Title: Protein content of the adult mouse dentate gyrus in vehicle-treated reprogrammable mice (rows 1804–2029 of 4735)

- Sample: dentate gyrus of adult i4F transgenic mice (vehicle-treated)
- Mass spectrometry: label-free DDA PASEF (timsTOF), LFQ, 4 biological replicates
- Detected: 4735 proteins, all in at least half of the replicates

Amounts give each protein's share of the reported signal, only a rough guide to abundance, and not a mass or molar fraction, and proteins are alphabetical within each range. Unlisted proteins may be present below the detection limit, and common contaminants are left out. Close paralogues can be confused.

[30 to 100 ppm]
Aacs; Abhd17b; Abl2; Acan; Acsl5; Adgrb1; Adprs; Akr7a2; Aldh1a1; Ampd2; Apex1.
Arfgap2; Arfip2; Arhgap32; Arhgap39; Arl15; Arpin; Asap1; Asns; Atad1; Atg4b; Atp13a1.
Bcas2; Bckdha; Bckdhb; Bcs1l; Bles03; Brsk1; Bub3; Cacna2d3; Cacnb2; Cadm4; Camkk2.
Camsap3; Capn1; Carm1; Ccdc124; Ccdc6; Ccz1; Cers1; Chd4; Chgb; Chmp5; Chn1.
Ckap5; Clic4; Clip2; Clmn; Clvs1; Cnr1; Commd9; Cope; Cops6; Cops9; Copz1.
Cox6c; Creld1; Cryz; Ctnnd1; Cul5; Cyld; Czib; Dcaf5; Dclk2; Dcps; Ddx19a.
Dek; Dhrs4; Dnm3; Edf1; Eftud2; Eif2b3; Eif3f; Eif4g3; Elob; Emc1; Emc6.
Emc8; Erlin2; Esyt2; Exoc5; Exoc7; Fam136a; Fkbp4; Fyn; Gabra1; Gapvd1; Gars1.
Gatm; Gcdh; Gcn1; Gnb4; Gng3; GOLGA7B; Grpel1; Gstm5; H1-0; Hagh; Hccs.
Hcn1; Hint3; Hivep2; Hsd17b11; Hspa12b; Htt; Iars2; Iqgap2; Irgq; Isca2; Iscu.
Itgb1; Kcnma1; Kiaa1549; Kif3a; Kpna4; Ksr1; Lgals1; Lmna; Lrrc8a; Lsm3; Macrod2.
Magi1; Mapk8ip3; Marchf5; Mblac2; Mccc2; Me2; Mfn2; Mgst3; Mical3; Micos13; Mrpl11.
Mrpl39; Mrps27; Mrps7; Mtfr1l; Myo6; Nans; Napepld; Ndrg3; Nlgn4l; Nploc4; Nubp2.
Nudc; Nudt9; Nup160; Nup43; Omg; Opalin; Oplah; Pafah1b1; Pak3; Pcyt1b; Pdcd4.
Pdk1; Pef1; Plgrkt; Pnp; Pnpla8; Ppa2; Ppp1r3g; Ppp1r9a; Ppp2r5d; Preb; Prkar1b.
Prpf19; Prune2; Pten; Ptges2; Rab3gap2; Rab8b; Rabif; Rap2c; Rbm39; Rdh11; Rgs6.
Rhog; Rin1; Rnh1; Rpl18a; Rps16; Rps2; Rps4x; Sema6d; Serpinh1; Sh3bgrl3; Slc16a1.
Slc17a8; Slc24a3; Slc27a4; Smad3; Smarce1; Snap23; Sod2; Sort1; Srpk2; Srrm2; Stk24.
Sugp1; Surf1; Swi5; Syt12; Tars1; Tbc1d10b; Tbc1d17; Tcerg1; Tecpr1; Tenm1; Timm50.
Timm8b; Tmed10; Tmem65; Trappc13; Trappc6b; Trim32; Tsc22d4; Tti1; Txnl1; Ubash3b; Uprt.
Uqcc2; Vapa; Wnk2; Zbtb18; Zranb2; Zswim8.